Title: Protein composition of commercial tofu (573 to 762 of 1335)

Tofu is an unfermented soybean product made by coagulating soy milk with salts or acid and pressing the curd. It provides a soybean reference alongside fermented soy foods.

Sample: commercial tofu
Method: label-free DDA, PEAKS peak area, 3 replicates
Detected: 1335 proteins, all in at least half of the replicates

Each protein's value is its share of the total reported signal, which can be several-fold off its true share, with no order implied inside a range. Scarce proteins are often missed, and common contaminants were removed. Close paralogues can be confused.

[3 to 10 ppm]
ACX1 Acyl-coenzyme A oxidase
ALDH11A1 NADP-dependent glyceraldehyde-3-phosphate dehydrogenase
BADH1 aminobutyraldehyde dehydrogenase
CYN Cyanate hydratase
GF14D 14-3-3-like protein D
GLYMA_01G028900 ATP citrate synthase
GLYMA_03G110200 Uncharacterized protein
GLYMA_03G150600 Elongation factor Tu
GLYMA_03G244700 Proteasome subunit beta
GLYMA_04G032600 Glucose-6-phosphate isomerase
GLYMA_05G022200 Clp R domain-containing protein
GLYMA_05G046900 argininosuccinate synthase
GLYMA_06G038800 Large ribosomal subunit protein eL14 domain-containing protein
GLYMA_06G078500 Proteasome subunit beta
GLYMA_07G006900 Lipoxygenase
GLYMA_07G043600 SHSP domain-containing protein
GLYMA_08G015900 Puromycin-sensitive aminopeptidase
GLYMA_08G035400 Lactoylglutathione lyase
GLYMA_08G042400 Aminoacyl-transfer RNA synthetases class-II family profile domain-containing protein
GLYMA_08G081400 PPM-type phosphatase domain-containing protein
GLYMA_08G189600 Lipoxygenase
GLYMA_09G022400 Peroxidase
GLYMA_10G039000 Succinate--CoA ligase
GLYMA_10G244100 Acireductone dioxygenase
GLYMA_10G246400 Cupin type-1 domain-containing protein
GLYMA_11G099300 50S ribosomal protein L12 chloroplastic
GLYMA_11G102100 Alanine--tRNA ligase
GLYMA_12G146100 UspA domain-containing protein
GLYMA_12G224800 Proton pump-interactor 1
GLYMA_13G111600 DUF985 domain-containing protein
GLYMA_13G237700 Maturation protein pPM32
GLYMA_13G293600 Prohibitin
GLYMA_13G318200 Uncharacterized protein
GLYMA_14G038200 Cysteine proteinase inhibitor
GLYMA_16G036200 Large ribosomal subunit protein uL30-like ferredoxin-like fold domain-containing protein
GLYMA_16G088200 peptidylprolyl isomerase
GLYMA_16G098100 prolyl aminopeptidase
GLYMA_17G053200 RNA helicase
GLYMA_17G145500 Ubiquitin carboxyl-terminal hydrolase
GLYMA_17G223400 Phytocyanin domain-containing protein
GLYMA_18G024800 S1 motif domain-containing protein
GLYMA_18G157300 40S ribosomal protein S8
GLYMA_19G231900 AB hydrolase-1 domain-containing protein
GLYMA_19G243000 Cupin type-2 domain-containing protein
GLYMA_20G024800 Pyruvate kinase
GLYMA_20G054600 ubiquitinyl hydrolase 1
GLYMA_20G114000 Protein phosphatase 2A structural subunit
GSTL6 Lambda class glutathione S-transferase
GSTZ3 glutathione transferase
HIDH 2-hydroxyisoflavanone dehydratase
HOP1 Hsp70-Hsp90 organizing protein 1
LOC100305479 peptidylprolyl isomerase
LOC100305642 Ras-related protein Rab7
LOC100305936 Large ribosomal subunit protein uL15/eL18 domain-containing protein
LOC100306505 UspA domain-containing protein
LOC100306618 Macrophage migration inhibitory factor
LOC100499624 Citrate synthase
LOC100499664 Proteasome subunit beta
LOC100499714 60S ribosomal protein L22-2
LOC100499728 UspA domain-containing protein
LOC100499738 Proteasome subunit beta
LOC100499779 Embryo-specific protein ATS3B
LOC100499850 60S ribosomal protein L37a
LOC100499879 Thioredoxin domain-containing protein
LOC100500019 4-hydroxy-4-methyl-2-oxoglutarate aldolase
LOC100500101 Uncharacterized protein
LOC100500353 Imidazole glycerol phosphate synthase hisHF
LOC100526979 60S ribosomal protein L36
LOC100527475 Nucleoside diphosphate kinase
LOC100527718 Ubiquitin carboxyl-terminal hydrolase
LOC100775181 Eukaryotic translation initiation factor 3 subunit J
LOC100777027 formate--tetrahydrofolate ligase
LOC100777060 leucine--tRNA ligase
LOC100777292 LysM domain-containing protein
LOC100777334 NTF2 domain-containing protein
LOC100777767 Uncharacterized protein
LOC100777981 Succinate dehydrogenase subunit 6 mitochondrial
LOC100778174 MPN domain-containing protein
LOC100778495 Xylulose kinase
LOC100779078 NADP-dependent oxidoreductase domain-containing protein
LOC100779667 PCI domain-containing protein
LOC100779679 Enoyl-ACP reductase
LOC100779895 Cupin type-1 domain-containing protein
LOC100780015 Ricin B lectin domain-containing protein
LOC100780296 STI1 domain-containing protein
LOC100780407 FAS1 domain-containing protein
LOC100780473 NAD(+) diphosphatase
LOC100780483 Argininosuccinate lyase
LOC100780886 Uncharacterized protein
LOC100780895 Cupin type-1 domain-containing protein
LOC100781275 MI domain-containing protein
LOC100782718 Fumarylacetoacetase-like C-terminal domain-containing protein
LOC100782857 Pyrophosphate--fructose 6-phosphate 1-phosphotransferase subunit beta
LOC100783137 AAA+ ATPase domain-containing protein
LOC100783948 UDP-arabinopyranose mutase
LOC100784099 protein-synthesizing GTPase
LOC100784533 DUF7733 domain-containing protein
LOC100785606 Enoyl-[acyl-carrier-protein] reductase (NADH)
LOC100786788 eRF1 domain-containing protein
LOC100787481 Ubiquitin carboxyl-terminal hydrolase
LOC100787483 Glycosyltransferase
LOC100787866 FAS1 domain-containing protein
LOC100788381 Peptidase M24 domain-containing protein
LOC100788765 HP domain-containing protein
LOC100789630 Kunitz trypsin inhibitor
LOC100789838 W2 domain-containing protein
LOC100790223 Protein disulfide-isomerase
LOC100790380 Large ribosomal subunit protein uL4c
LOC100790762 Enoyl reductase (ER) domain-containing protein
LOC100791046 Protein ROOT HAIR DEFECTIVE 3 homolog
LOC100791278 NAD(P)-binding domain-containing protein
LOC100791865 Dipeptidylpeptidase IV N-terminal domain-containing protein
LOC100791893 PCI domain-containing protein
LOC100792095 Uncharacterized protein
LOC100792624 Transducin beta-like protein 2
LOC100792857 Enoyl reductase (ER) domain-containing protein
LOC100793008 S-(hydroxymethyl)glutathione dehydrogenase
LOC100793227 Prohibitin
LOC100793768 Enoyl reductase (ER) domain-containing protein
LOC100794078 Probable 6-phosphogluconolactonase
LOC100794937 40S ribosomal protein S8
LOC100795409 Transmembrane protein 214-A
LOC100795552 Longin domain-containing protein
LOC100795636 Pectinesterase
LOC100796232 RNA helicase
LOC100796669 S-formylglutathione hydrolase
LOC100797673 Clp R domain-containing protein
LOC100797826 AMP-dependent synthetase/ligase domain-containing protein
LOC100798067 Phosphatidylethanolamine-binding protein
LOC100798134 Glucose-6-phosphate isomerase
LOC100799923 Enoyl reductase (ER) domain-containing protein
LOC100800328 ubiquitinyl hydrolase 1
LOC100800454 50S ribosomal protein L12 chloroplastic
LOC100800990 Diphosphomevalonate decarboxylase
LOC100801791 NADP-dependent oxidoreductase domain-containing protein
LOC100802040 Uncharacterized protein
LOC100802236 Calnexin
LOC100803020 Succinate dehydrogenase [ubiquinone] flavoprotein subunit mitochondrial
LOC100803268 Aminopeptidase P1
LOC100803701 Large ribosomal subunit protein uL4c
LOC100803958 EGF-like domain-containing protein
LOC100804651 Amine oxidase
LOC100805218 Plasma membrane ATPase
LOC100805960 Elongation factor Tu
LOC100806381 Serine protease EDA2
LOC100806458 non-reducing end alpha-L-arabinofuranosidase
LOC100806815 Dolichyl-diphosphooligosaccharide--protein glycosyltransferase subunit 2
LOC100806848 Dolichyl-diphosphooligosaccharide--protein glycosyltransferase 48 kDa subunit
LOC100808011 AAA+ ATPase domain-containing protein
LOC100808771 D-3-phosphoglycerate dehydrogenase
LOC100808861 DUF4149 domain-containing protein
LOC100809270 SMP-30/Gluconolactonase/LRE-like region domain-containing protein
LOC100809343 Large ribosomal subunit protein uL6 N-terminal domain-containing protein
LOC100809400 NADP-dependent oxidoreductase domain-containing protein
LOC100809535 Aminoacyl-transfer RNA synthetases class-II family profile domain-containing protein
LOC100809773 Heat shock 70 kDa protein 8
LOC100810770 Protein EXORDIUM-like 2
LOC100810990 Complex III subunit II
LOC100811003 Heat shock 70 kDa protein mitochondrial
LOC100811178 GTP-binding protein SAR1A
LOC100812565 UDP-glucose 4-epimerase
LOC100812875 glutamine--tRNA ligase
LOC100813447 GST C-terminal domain-containing protein
LOC100813657 ATP synthase subunit gamma
LOC100813682 Enoyl reductase (ER) domain-containing protein
LOC100814078 malate dehydrogenase
LOC100814754 Uncharacterized protein
LOC100815230 3-hydroxyisobutyryl-CoA hydrolase
LOC100815330 Cysteine synthase
LOC100815377 Succinate dehydrogenase [ubiquinone] iron-sulfur subunit mitochondrial
LOC100815484 Succinate--CoA ligase
LOC100816053 Glycosyltransferase
LOC100816132 Ubiquitin-like modifier-activating enzyme 5
LOC100816352 Uncharacterized protein
LOC100816950 Alpha-glucosidase
LOC100817948 RNA helicase
LOC100818117 Clathrin light chain
LOC100819867 Carbamoyl phosphate synthase arginine-specific large chain, chloroplastic
LOC100820155 phosphoglycerate mutase (2 3-diphosphoglycerate-independent)
LOC100820540 Prolyl endopeptidase
LOC100820626 Uncharacterized protein
LOC547523 Ferric leghemoglobin reductase-2
LOC548028 beta-ketoacyl-[acyl-carrier-protein] synthase I
P22177 Proliferating cell nuclear antigen
P26690 NAD(P)H-dependent 6'-deoxychalcone synthase
Q39817 Calnexin homolog
SIR Sulfite reductase [ferredoxin], chloroplastic
SLE1 Protein SLE1
SNAP-1 Nucleosome assembly protein
TUFA Elongation factor Tu, chloroplastic